bms1 – BMS1 ribosome biogenesis factor in Danio rerio

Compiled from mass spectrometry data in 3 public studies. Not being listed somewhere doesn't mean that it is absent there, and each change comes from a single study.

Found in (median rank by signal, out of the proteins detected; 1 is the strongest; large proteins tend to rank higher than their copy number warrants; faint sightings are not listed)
- larval trunk — rank 2900 of 6800 (1 study)
- liver — rank 2800 of 5200 (1 study)
- PAC2 cells — rank 3400 of 6400 (1 study)